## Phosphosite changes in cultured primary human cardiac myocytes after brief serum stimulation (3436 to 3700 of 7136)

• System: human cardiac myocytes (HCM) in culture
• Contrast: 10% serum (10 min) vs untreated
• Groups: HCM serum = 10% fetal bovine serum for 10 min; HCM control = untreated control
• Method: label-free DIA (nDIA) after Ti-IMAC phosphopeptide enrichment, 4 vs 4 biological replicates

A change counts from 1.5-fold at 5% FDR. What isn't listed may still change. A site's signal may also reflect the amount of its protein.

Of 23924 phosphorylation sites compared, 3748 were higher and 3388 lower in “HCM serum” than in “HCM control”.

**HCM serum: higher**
Histone-lysine N-methyltransferase 2D (KMT2D T2233) [O14686]: 3.3x, 4/4 agree; SURP and G-patch domain-containing protein 1 (SUGP1 S409) [Q8IWZ8]: 3.3x, 4/4 agree; Ninein (NIN T254) [Q8N4C6]: 3.3x, 4/4 agree; ETS domain-containing protein Elk-4 (ELK4 S180) [P28324]: 3.3x, 4/4 agree; Reticulon-4 (RTN4 T172) [Q9NQC3]: 3.3x, 4/4 agree; Inositol 1,4,5-triphosphate receptor associated 1 (IRAG1 S189) [Q9Y6F6]: 3.3x, 4/4 agree; Dedicator of cytokinesis protein 1 (DOCK1 S1743) [Q14185]: 3.3x, 4/4 agree; Rho GTPase-activating protein 6 (ARHGAP6 S673) [O43182]: 3.3x, 4/4 agree; Serine/threonine-protein kinase RIO3 (RIOK3 S8) [O14730]: 3.3x, 4/4 agree; Early estrogen-induced gene 1 protein (EEIG1 S373) [Q5T9C2]: 3.3x, 4/4 agree; LIM domain and actin-binding protein 1 (LIMA1 S604) [Q9UHB6]: 3.3x, 4/4 agree; Transforming acidic coiled-coil-containing protein 1 (TACC1 S361) [O75410]: 3.3x, 4/4 agree; G patch domain-containing protein 2-like (GPATCH2L S137) [Q9NWQ4]: 3.3x, 4/4 agree; Zinc finger protein 280C (ZNF280C S80) [Q8ND82]: 3.3x, 4/4 agree; Phosphatidylinositol 4-phosphate 3-kinase C2 domain-containing subunit alpha (PIK3C2A S1553) [O00443]: 3.3x, 4/4 agree; Myristoylated alanine-rich C-kinase substrate (MARCKS S135) [P29966]: 3.3x, 4/4 agree.
TBC1 domain family member 2A (TBC1D2 S436) [Q9BYX2]: 3.3x, 4/4 agree; Matrin-3 (MATR3 S195) [P43243]: 3.3x, 4/4 agree; Ankyrin-3 (ANK3 S1854) [Q12955]: 3.3x, 4/4 agree; Cilia- and flagella-associated protein 97 (CFAP97 S330) [Q9P2B7]: 3.3x, 4/4 agree; Ral guanine nucleotide dissociation stimulator-like 2 (RGL2 S409) [O15211]: 3.3x, 4/4 agree; Pleckstrin homology domain-containing family M member 1 (PLEKHM1 S435) [Q9Y4G2]: 3.3x, 4/4 agree; HBS1-like protein (HBS1L S127) [Q9Y450]: 3.3x, 4/4 agree; NHS-like protein 2 (NHSL2 Y895) [Q5HYW2]: 3.3x, 4/4 agree; Telomere-associated protein RIF1 (RIF1 S1422) [Q5UIP0]: 3.3x, 4/4 agree; Oxysterol-binding protein-related protein 5 (OSBPL5 T743) [Q9H0X9]: 3.3x, 4/4 agree; Fibroblast growth factor receptor substrate 2 (FRS2 S316) [Q8WU20]: 3.3x, 4/4 agree; Pleckstrin homology-like domain family B member 2 (PHLDB2 T550) [Q86SQ0]: 3.3x, 4/4 agree; Nuclear receptor subfamily 2 group C member 1 (NR2C1 S215) [P13056]: 3.3x, 4/4 agree; La-related protein 1 (LARP1 T303) [Q6PKG0]: 3.3x, 4/4 agree; Discoidin, CUB and LCCL domain-containing protein 1 (DCBLD1 T614) [Q8N8Z6]: 3.3x, 4/4 agree; Afadin (AFDN S557) [P55196]: 3.3x, 4/4 agree.
Protein FAM193A (FAM193A S642) [P78312]: 3.3x, 4/4 agree; Rho GTPase-activating protein 31 (ARHGAP31 S1178) [Q2M1Z3]: 3.3x, 4/4 agree; PDZ and LIM domain protein 7 (PDLIM7 T251) [Q9NR12]: 3.3x, 4/4 agree; Ribosome biogenesis protein SLX9 homolog (SLX9 T34) [Q9NSI2]: 3.3x, 4/4 agree; Vacuolar protein sorting-associated protein 26B (VPS26B S327) [Q4G0F5]: 3.3x, 4/4 agree; DENN domain-containing protein 4C (DENND4C S1244) [Q5VZ89]: 3.3x, 4/4 agree; Glutamate-rich WD repeat-containing protein 1 (GRWD1 T10) [Q9BQ67]: 3.3x, 4/4 agree; Ezrin (EZR S536) [P15311]: 3.3x, 4/4 agree; Zinc finger protein 574 (ZNF574 S164) [Q6ZN55]: 3.2x, 4/4 agree; Dedicator of cytokinesis protein 1 (DOCK1 T1767) [Q14185]: 3.2x, 4/4 agree; Ventricular zone-expressed PH domain-containing protein homolog 1 (VEPH1 S353) [Q14D04]: 3.2x, 4/4 agree; Microtubule-associated serine/threonine-protein kinase 4 (MAST4 S266) [O15021]: 3.2x, 4/4 agree; Filamin-C (FLNC S2624) [Q14315]: 3.2x, 4/4 agree; Zinc finger protein 395 (ZNF395 S376) [Q9H8N7]: 3.2x, 4/4 agree; GRB2-associated-binding protein 2 (GAB2 S264) [Q9UQC2]: 3.2x, 4/4 agree; Kinesin-like protein KIF1C (KIF1C S1060) [O43896]: 3.2x, 4/4 agree.
Zinc finger CCHC domain-containing protein 8 (ZCCHC8 S658) [Q6NZY4]: 3.2x, 4/4 agree; Histone-lysine N-methyltransferase EHMT2 (EHMT2 S232) [Q96KQ7]: 3.2x, 4/4 agree; NACHT, LRR and PYD domains-containing protein 1 (NLRP1 T240) [Q9C000]: 3.2x, 4/4 agree; Nuclear pore complex protein Nup107 (NUP107 S11) [P57740]: 3.2x, 4/4 agree; Rho guanine nucleotide exchange factor TIAM1 (TIAM1 S164) [Q13009]: 3.2x, 4/4 agree; Type 1 phosphatidylinositol 4,5-bisphosphate 4-phosphatase (PIP4P1 S162) [Q86T03]: 3.2x, 4/4 agree; Disabled homolog 2-interacting protein (DAB2IP S995) [Q5VWQ8]: 3.2x, 4/4 agree; 5'-3' exoribonuclease 1 (XRN1 S1705) [Q8IZH2]: 3.2x, 4/4 agree; Inactive rhomboid protein 2 (RHBDF2 S328) [Q6PJF5]: 3.2x, 4/4 agree; LIM domain only protein 7 (LMO7 S1563) [Q8WWI1]: 3.2x, 4/4 agree; MAP7 domain-containing protein 1 (MAP7D1 S116) [Q3KQU3]: 3.2x, 4/4 agree; DNA polymerase alpha catalytic subunit (POLA1 S186) [P09884]: 3.2x, 4/4 agree; Protein phosphatase 1 regulatory subunit 3G (PPP1R3G S166) [B7ZBB8]: 3.2x, 4/4 agree; Angiomotin-like protein 1 (AMOTL1 S322) [Q8IY63]: 3.2x, 4/4 agree; Pleckstrin homology-like domain family B member 1 (PHLDB1 S291) [Q86UU1]: 3.2x, 4/4 agree; Rho guanine nucleotide exchange factor 12 (ARHGEF12 T703) [Q9NZN5]: 3.2x, 4/4 agree.
Zinc fingers and homeoboxes protein 2 (ZHX2 S628) [Q9Y6X8]: 3.2x, 4/4 agree; BLOC-1-related complex subunit 7 (BORCS7 S45) [Q96B45]: 3.2x, 4/4 agree; RelA-associated inhibitor (PPP1R13L S358) [Q8WUF5]: 3.2x, 4/4 agree; Splicing factor, proline- and glutamine-rich (SFPQ S626) [P23246]: 3.2x, 4/4 agree; Cdc42 effector protein 3 (CDC42EP3 S124) [Q9UKI2]: 3.2x, 4/4 agree; von Willebrand factor A domain-containing protein 5A (VWA5A S634) [O00534]: 3.2x, 4/4 agree; DDB1- and CUL4-associated factor 5 (DCAF5 T500) [Q96JK2]: 3.2x, 4/4 agree; Death-inducer obliterator 1 (DIDO1 S1617) [Q9BTC0]: 3.2x, 4/4 agree; Proteasomal ubiquitin receptor ADRM1 (ADRM1 T217) [Q16186]: 3.2x, 4/4 agree; Heat shock protein beta-8 (HSPB8 T87) [Q9UJY1]: 3.2x, 4/4 agree; Ankyrin-2 (ANK2 T3814) [Q01484]: 3.2x, 4/4 agree; Serine/arginine repetitive matrix protein 2 (SRRM2 S1541) [Q9UQ35]: 3.2x, 4/4 agree; Retinoblastoma-like protein 2 (RBL2 T694) [Q08999]: 3.2x, 4/4 agree; G-protein-signaling modulator 1 (GPSM1 S413) [Q86YR5]: 3.2x, 4/4 agree; BTB/POZ domain-containing protein KCTD3 (KCTD3 S793) [Q9Y597]: 3.2x, 4/4 agree; Histone-lysine N-methyltransferase 2A (KMT2A S197) [Q03164]: 3.2x, 4/4 agree.
ADP-ribosylation factor GTPase-activating protein 2 (ARFGAP2 S364) [Q8N6H7]: 3.2x, 4/4 agree; CAP-Gly domain-containing linker protein 2 (CLIP2 T150) [Q9UDT6]: 3.2x, 4/4 agree; M-phase-specific PLK1-interacting protein (MPLKIP S93) [Q8TAP9]: 3.2x, 4/4 agree; Protein TANC1 (TANC1 S339) [Q9C0D5]: 3.2x, 4/4 agree; Nuclear factor of activated T-cells, cytoplasmic 4 (NFATC4 S272) [Q14934]: 3.2x, 4/4 agree; NHS-like protein 3 (NHSL3 Y982) [Q9P206]: 3.2x, 4/4 agree; LIM domain-containing protein 1 (LIMD1 S211) [Q9UGP4]: 3.2x, 4/4 agree; Rap guanine nucleotide exchange factor 6 (RAPGEF6 T1507) [Q8TEU7]: 3.2x, 4/4 agree; F-box only protein 11 (FBXO11 S143) [Q86XK2]: 3.2x, 4/4 agree; Pleckstrin homology domain-containing family A member 5 (PLEKHA5 S937) [Q9HAU0]: 3.2x, 4/4 agree; Stromal interaction molecule 2 (STIM2 S697) [Q9P246]: 3.2x, 4/4 agree; SH3 and PX domain-containing protein 2A (SH3PXD2A S797) [Q5TCZ1]: 3.2x, 4/4 agree; Regulation of nuclear pre-mRNA domain-containing protein 2 (RPRD2 S965) [Q5VT52]: 3.2x, 4/4 agree; Echinoderm microtubule-associated protein-like 4 (EML4 S94) [Q9HC35]: 3.2x, 4/4 agree; Mesoderm induction early response protein 1 (MIER1 S483) [Q8N108]: 3.2x, 4/4 agree; Echinoderm microtubule-associated protein-like 3 (EML3 T881) [Q32P44]: 3.2x, 4/4 agree.
Eukaryotic translation initiation factor 4B (EIF4B Y211) [P23588]: 3.2x, 4/4 agree; Zinc finger FYVE domain-containing protein 16 (ZFYVE16 S946) [Q7Z3T8]: 3.2x, 4/4 agree; SH3 domain-binding protein 1 (SH3BP1 S695) [Q9Y3L3]: 3.2x, 4/4 agree; Sorting nexin-12 (SNX12 S14) [Q9UMY4]: 3.1x, 4/4 agree; Histone lysine demethylase PHF8 (PHF8 S1021) [Q9UPP1]: 3.1x, 4/4 agree; Dedicator of cytokinesis protein 5 (DOCK5 T1794) [Q9H7D0]: 3.1x, 4/4 agree; Dedicator of cytokinesis protein 5 (DOCK5 S1756) [Q9H7D0]: 3.1x, 4/4 agree; BTB/POZ domain-containing protein 7 (BTBD7 S794) [Q9P203]: 3.1x, 4/4 agree; Protein capicua homolog (CIC S1648) [Q96RK0]: 3.1x, 4/4 agree; Zinc finger C3H1 domain-containing protein (ZFC3H1 T766) [O60293]: 3.1x, 4/4 agree; B-cell lymphoma 6 protein (BCL6 T429) [P41182]: 3.1x, 4/4 agree; Lipopolysaccharide-responsive and beige-like anchor protein (LRBA S1488) [P50851]: 3.1x, 4/4 agree; PALM2-AKAP2 fusion protein (PALM2AKAP2 S606) [Q9Y2D5]: 3.1x, 4/4 agree; Perilipin-3 (PLIN3 S138) [O60664]: 3.1x, 4/4 agree; Microtubule-associated protein 1B (MAP1B T1864) [P46821]: 3.1x, 4/4 agree; 3'-5' RNA helicase YTHDC2 (YTHDC2 S1183) [Q9H6S0]: 3.1x, 4/4 agree.
Zinc finger protein 687 (ZNF687 S1118) [Q8N1G0]: 3.1x, 4/4 agree; Pleckstrin homology domain-containing family A member 3 (PLEKHA3 S289) [Q9HB20]: 3.1x, 4/4 agree; Protein phosphatase 1 regulatory subunit 12C (PPP1R12C S407) [Q9BZL4]: 3.1x, 4/4 agree; Synaptopodin-2 (SYNPO2 S930) [Q9UMS6]: 3.1x, 4/4 agree; Heparan-alpha-glucosaminide N-acetyltransferase (HGSNAT S243) [Q68CP4]: 3.1x, 4/4 agree; 1-phosphatidylinositol 4,5-bisphosphate phosphodiesterase gamma-1 (PLCG1 Y783) [P19174]: 3.1x, 4/4 agree; Sperm-associated antigen 7 (SPAG7 S158) [O75391]: 3.1x, 4/4 agree; Zinc finger CCCH domain-containing protein 13 (ZC3H13 S238) [Q5T200]: 3.1x, 4/4 agree; Mitogen-activated protein kinase 1 (MAPK1 T185) [P28482]: 3.1x, 4/4 agree; Adhesion G protein-coupled receptor L2 (ADGRL2 Y1433) [O95490]: 3.1x, 4/4 agree; Suppressor of cytokine signaling 5 (SOCS5 S160) [O75159]: 3.1x, 4/4 agree; Neuromodulin (GAP43 S202) [P17677]: 3.1x, 4/4 agree; Krueppel-like factor 10 (KLF10 S249) [Q13118]: 3.1x, 4/4 agree; Nuclear pore complex protein Nup50 (NUP50 S315) [Q9UKX7]: 3.1x, 4/4 agree; Matrin-3 (MATR3 S157) [P43243]: 3.1x, 4/4 agree; AT-rich interactive domain-containing protein 1B (ARID1B S508) [Q8NFD5]: 3.1x, 4/4 agree.
ETS domain-containing protein Elk-3 (ELK3 S250) [P41970]: 3.1x, 4/4 agree; Serine/threonine-protein phosphatase 6 regulatory subunit 2 (PPP6R2 T430) [O75170]: 3.1x, 4/4 agree; Protein bicaudal D homolog 2 (BICD2 S615) [Q8TD16]: 3.1x, 4/4 agree; Actin-binding LIM protein 3 (ABLIM3 S379) [O94929]: 3.1x, 4/4 agree.

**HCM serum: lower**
Protein-associating with the carboxyl-terminal domain of ezrin (SCYL3 S707) [Q8IZE3]: 2.9x, 4/4 agree; Melanophilin (MLPH S510) [Q9BV36]: 2.8x, 4/4 agree; Lysine-specific demethylase 5C (KDM5C S897) [P41229]: 2.8x, 4/4 agree; Chromosome transmission fidelity protein 18 homolog (CHTF18 S225) [Q8WVB6]: 2.8x, 4/4 agree; HAUS augmin-like complex subunit 6 (HAUS6 S660) [Q7Z4H7]: 2.8x, 4/4 agree; Zinc finger FYVE domain-containing protein 16 (ZFYVE16 S142) [Q7Z3T8]: 2.8x, 4/4 agree; MAP7 domain-containing protein 1 (MAP7D1 S399) [Q3KQU3]: 2.8x, 4/4 agree; OTU domain-containing protein 4 (OTUD4 S557) [Q01804]: 2.8x, 4/4 agree; SH3 domain-containing kinase-binding protein 1 (SH3KBP1 S587) [Q96B97]: 2.8x, 4/4 agree; Ras-related protein Rap-2b (RAP2B S66) [P61225]: 2.8x, 4/4 agree; Rho GTPase-activating protein 17 (ARHGAP17 S667) [Q68EM7]: 2.8x, 4/4 agree; DNA-dependent protein kinase catalytic subunit (PRKDC S1790) [P78527]: 2.8x, 4/4 agree; SH3 domain-binding protein 4 (SH3BP4 S296) [Q9P0V3]: 2.8x, 4/4 agree; Zinc finger protein 609 (ZNF609 S491) [O15014]: 2.8x, 4/4 agree; AT-rich interactive domain-containing protein 4B (ARID4B S675) [Q4LE39]: 2.8x, 4/4 agree; La-related protein 1B (LARP1B S633) [Q659C4]: 2.8x, 4/4 agree; Signal-induced proliferation-associated 1-like protein 1 (SIPA1L1 S1621) [O43166]: 2.8x, 4/4 agree; Serine/threonine-protein kinase DCLK1 (DCLK1 S77) [O15075]: 2.8x, 4/4 agree; Uncharacterized protein KIAA0930 (KIAA0930 S358) [Q6ICG6]: 2.8x, 4/4 agree; Leucine zipper protein 1 (LUZP1 S512) [Q86V48]: 2.8x, 4/4 agree; Serine/threonine-protein kinase ULK2 (ULK2 S378) [Q8IYT8]: 2.8x, 4/4 agree; Sentrin-specific protease 3 (SENP3 S188) [Q9H4L4]: 2.8x, 4/4 agree; Platelet endothelial aggregation receptor 1 (PEAR1 S983) [Q5VY43]: 2.8x, 4/4 agree.
Phosphoprotein associated with glycosphingolipid-enriched microdomains 1 (PAG1 S150) [Q9NWQ8]: 2.8x, 4/4 agree; Filamin A-interacting protein 1-like (FILIP1L T986) [Q4L180]: 2.8x, 4/4 agree; Kinesin-like protein KIF14 (KIF14 T915) [Q15058]: 2.8x, 4/4 agree; Copper transport protein ATOX1 (ATOX1 T50) [O00244]: 2.8x, 4/4 agree; Microtubule-associated serine/threonine-protein kinase 2 (MAST2 S1337) [Q6P0Q8]: 2.8x, 4/4 agree; Pleckstrin homology domain-containing family O member 2 (PLEKHO2 S390) [Q8TD55]: 2.8x, 4/4 agree; Phosphoprotein associated with glycosphingolipid-enriched microdomains 1 (PAG1 S229) [Q9NWQ8]: 2.8x, 4/4 agree; Transcription factor ETV6 (ETV6 S271) [P41212]: 2.8x, 4/4 agree; Coronin-7 (CORO7 S21) [P57737]: 2.8x, 4/4 agree; SH3 and PX domain-containing protein 2B (SH3PXD2B S770) [A1X283]: 2.8x, 4/4 agree; Vinexin (SORBS3 T45) [O60504]: 2.8x, 4/4 agree; DENN domain-containing protein 2B (DENND2B S531) [P78524]: 2.8x, 4/4 agree; Palmitoyltransferase ZDHHC5 (ZDHHC5 S684) [Q9C0B5]: 2.8x, 4/4 agree; AP2-associated protein kinase 1 (AAK1 S678) [Q2M2I8]: 2.8x, 4/4 agree; DEP domain-containing mTOR-interacting protein (DEPTOR S19) [Q8TB45]: 2.8x, 4/4 agree; Targeting protein for Xklp2 (TPX2 T72) [Q9ULW0]: 2.8x, 4/4 agree; Centrosomal P4.1-associated protein (CPAP S260) [Q9HC77]: 2.8x, 4/4 agree; MAP7 domain-containing protein 3 (MAP7D3 S461) [Q8IWC1]: 2.8x, 4/4 agree; Next to BRCA1 gene 1 protein (NBR1 S833) [Q14596]: 2.8x, 4/4 agree; Pleckstrin homology domain-containing family A member 6 (PLEKHA6 S848) [Q9Y2H5]: 2.8x, 4/4 agree; Cilia- and flagella-associated protein 36 (CFAP36 S253) [Q96G28]: 2.8x, 4/4 agree; Elongation factor 2 (EEF2 T57) [P13639]: 2.8x, 4/4 agree; Zinc finger CCCH-type antiviral protein 1 (ZC3HAV1 S707) [Q7Z2W4]: 2.8x, 4/4 agree.
E3 ubiquitin-protein ligase CBL-B (CBLB S614) [Q13191]: 2.8x, 4/4 agree; Alpha-catulin (CTNNAL1 S374) [Q9UBT7]: 2.8x, 4/4 agree; Exocyst complex component 4 (EXOC4 S226) [Q96A65]: 2.8x, 4/4 agree; Pumilio homolog 1 (PUM1 S229) [Q14671]: 2.8x, 4/4 agree; Vinexin (SORBS3 Y78) [O60504]: 2.8x, 4/4 agree; tRNA pseudouridine synthase-like 1 (PUSL1 S199) [Q8N0Z8]: 2.8x, 4/4 agree; T-complex protein 1 subunit gamma (CCT3 T459) [P49368]: 2.8x, 4/4 agree; Cyclic AMP-responsive element-binding protein 3-like protein 1 (CREB3L1 S244) [Q96BA8]: 2.8x, 4/4 agree; Inactive tyrosine-protein kinase PEAK1 (PEAK1 S643) [Q9H792]: 2.8x, 4/4 agree; Liprin-beta-1 (PPFIBP1 S636) [Q86W92]: 2.8x, 4/4 agree; Microtubule-actin cross-linking factor 1, isoforms 1/2/3/4/5 (MACF1 S2051) [Q9UPN3]: 2.8x, 4/4 agree; Inverted formin-2 (INF2 Y1079) [Q27J81]: 2.8x, 4/4 agree; Rho GTPase-activating protein 21 (ARHGAP21 T1702) [Q5T5U3]: 2.8x, 4/4 agree; Heat shock protein HSP 90-beta (HSP90AB1 S482) [P08238]: 2.8x, 4/4 agree; Serine/threonine-protein kinase N2 (PKN2 S306) [Q16513]: 2.8x, 4/4 agree; ATPase family AAA domain-containing protein 2 (ATAD2 S327) [Q6PL18]: 2.8x, 4/4 agree; MICOS complex subunit MIC25 (CHCHD6 T49) [Q9BRQ6]: 2.8x, 4/4 agree; cAMP-dependent protein kinase catalytic subunit beta (PRKACB Y205) [P22694]: 2.7x, 4/4 agree; Tumor necrosis factor receptor superfamily member 6 (FAS T241) [P25445]: 2.7x, 4/4 agree; Centriolar satellite-associated tubulin polyglutamylase complex regulator 1 (CSTPP1 S304) [Q9H6J7]: 2.7x, 4/4 agree; G patch domain-containing protein 8 (GPATCH8 S301) [Q9UKJ3]: 2.7x, 4/4 agree; Merlin (NF2 S587) [P35240]: 2.7x, 4/4 agree; Splicing factor 3B subunit 2 (SF3B2 S307) [Q13435]: 2.7x, 4/4 agree.
Phosphatase and actin regulator 4 (PHACTR4 S291) [Q8IZ21]: 2.7x, 4/4 agree; Centriole and centriolar satellite protein OFD1 (OFD1 S899) [O75665]: 2.7x, 4/4 agree; SLAIN motif-containing protein 2 (SLAIN2 S391) [Q9P270]: 2.7x, 4/4 agree; Palladin (PALLD T704) [Q8WX93]: 2.7x, 4/4 agree; Mitogen-activated protein kinase kinase kinase kinase 4 (MAP4K4 S523) [O95819]: 2.7x, 4/4 agree; Protein spire homolog 2 (SPIRE2 S442) [Q8WWL2]: 2.7x, 4/4 agree; DnaJ homolog subfamily A member 2 (DNAJA2 S123) [O60884]: 2.7x, 4/4 agree; Solute carrier family 12 member 2 (SLC12A2 T212) [P55011]: 2.7x, 4/4 agree; Membrane-associated phosphatidylinositol transfer protein 1 (PITPNM1 S621) [O00562]: 2.7x, 4/4 agree; Cell division cycle 5-like protein (CDC5L S303) [Q99459]: 2.7x, 4/4 agree; Kinesin light chain 4 (KLC4 S566) [Q9NSK0]: 2.7x, 4/4 agree; Pleckstrin homology-like domain family A member 2 (PHLDA2 S144) [Q53GA4]: 2.7x, 4/4 agree; Neurochondrin (NCDN S2) [Q9UBB6]: 2.7x, 4/4 agree; Prickle-like protein 2 (PRICKLE2 S463) [Q7Z3G6]: 2.7x, 4/4 agree; Neuroblast differentiation-associated protein AHNAK (AHNAK S5782) [Q09666]: 2.7x, 4/4 agree; Multivesicular body subunit 12A (MVB12A S232) [Q96EY5]: 2.7x, 4/4 agree; Microtubule-associated protein 1B (MAP1B S1421) [P46821]: 2.7x, 4/4 agree; TSC22 domain family protein 4 (TSC22D4 S165) [Q9Y3Q8]: 2.7x, 4/4 agree; NOP protein chaperone 1 (NOPCHAP1 S178) [Q8N5I9]: 2.7x, 4/4 agree; Nuclear pore complex protein Nup98-Nup96 (NUP98 S839) [P52948]: 2.7x, 4/4 agree; Alpha-1-syntrophin (SNTA1 S189) [Q13424]: 2.7x, 4/4 agree; NHS-like protein 3 (NHSL3 S504) [Q9P206]: 2.7x, 4/4 agree; Transcriptional coactivator YAP1 (YAP1 S105) [P46937]: 2.7x, 4/4 agree.
A-kinase anchor protein 11 (AKAP11 T915) [Q9UKA4]: 2.7x, 4/4 agree; Probable fibrosin-1 (FBRS S351) [Q9HAH7]: 2.7x, 4/4 agree; Survival of motor neuron-related-splicing factor 30 (SMNDC1 S201) [O75940]: 2.7x, 4/4 agree; Forkhead box protein K2 (FOXK2 S373) [Q01167]: 2.7x, 4/4 agree; Calmodulin-regulated spectrin-associated protein 1 (CAMSAP1 S575) [Q5T5Y3]: 2.7x, 4/4 agree; Dual specificity protein kinase TTK (TTK S821) [P33981]: 2.7x, 4/4 agree; LIM and cysteine-rich domains protein 1 (LMCD1 S16) [Q9NZU5]: 2.7x, 4/4 agree; Protocadherin-1 (PCDH1 S949) [Q08174]: 2.7x, 4/4 agree; Fibrosin-1-like protein (FBRSL1 S266) [Q9HCM7]: 2.7x, 4/4 agree; Zinc finger protein 521 (ZNF521 T1175) [Q96K83]: 2.7x, 4/4 agree; Tight junction protein 1 (TJP1 S1468) [Q07157]: 2.7x, 4/4 agree; Ribosomal L1 domain-containing protein 1 (RSL1D1 S92) [O76021]: 2.7x, 4/4 agree; Protein FAM117B (FAM117B S210) [Q6P1L5]: 2.7x, 4/4 agree; Neuron navigator 3 (NAV3 S1743) [Q8IVL0]: 2.7x, 4/4 agree; Tensin-1 (TNS1 S1051) [Q9HBL0]: 2.7x, 4/4 agree; Heterogeneous nuclear ribonucleoprotein M (HNRNPM S618) [P52272]: 2.7x, 4/4 agree; Ashwin (C2orf49 S189) [Q9BVC5]: 2.7x, 4/4 agree; Pleckstrin homology domain-containing family A member 4 (PLEKHA4 S552) [Q9H4M7]: 2.7x, 4/4 agree; Ubiquitin carboxyl-terminal hydrolase 8 (USP8 T577) [P40818]: 2.7x, 4/4 agree; MICAL-like protein 1 (MICALL1 S612) [Q8N3F8]: 2.7x, 4/4 agree; Neuron navigator 3 (NAV3 S988) [Q8IVL0]: 2.7x, 4/4 agree; Protein mono-ADP-ribosyltransferase PARP4 (PARP4 S1507) [Q9UKK3]: 2.7x, 4/4 agree; Sentrin-specific protease 3 (SENP3 S169) [Q9H4L4]: 2.7x, 4/4 agree.
1-phosphatidylinositol 3-phosphate 5-kinase (PIKFYVE S20) [Q9Y2I7]: 2.7x, 4/4 agree; Mitochondrial fission regulator 1-like (MTFR1L S41) [Q9H019]: 2.7x, 4/4 agree; Transcription initiation factor TFIID subunit 2 (TAF2 S1185) [Q6P1X5]: 2.7x, 4/4 agree; Zinc finger CCCH domain-containing protein 7B (ZC3H7B S399) [Q9UGR2]: 2.7x, 4/4 agree; Large ribosomal subunit protein eL8 (RPL7A S209) [P62424]: 2.7x, 4/4 agree; USP6 N-terminal-like protein (USP6NL S396) [Q92738]: 2.7x, 4/4 agree; Collagen alpha-3(VI) chain (COL6A3 S2373) [P12111]: 2.7x, 4/4 agree; Histone deacetylase 4 (HDAC4 S58) [P56524]: 2.7x, 4/4 agree; Protein LZIC (LZIC S182) [Q8WZA0]: 2.7x, 4/4 agree; Netrin receptor UNC5B (UNC5B S531) [Q8IZJ1]: 2.7x, 4/4 agree; Zinc finger protein 318 (ZNF318 S2030) [Q5VUA4]: 2.7x, 4/4 agree; Nuclear receptor corepressor 1 (NCOR1 S1533) [O75376]: 2.7x, 4/4 agree; Inversin (INVS S318) [Q9Y283]: 2.7x, 4/4 agree; Large neutral amino acids transporter small subunit 4 (SLC43A2 S297) [Q8N370]: 2.7x, 4/4 agree; E3 ubiquitin-protein ligase ZFP91 (ZFP91 S83) [Q96JP5]: 2.7x, 4/4 agree; Oxygen-dependent coproporphyrinogen-III oxidase, mitochondrial (CPOX S416) [P36551]: 2.7x, 4/4 agree; Telomere-associated protein RIF1 (RIF1 S2144) [Q5UIP0]: 2.7x, 4/4 agree; Dapper homolog 3 (DACT3 S293) [Q96B18]: 2.7x, 4/4 agree.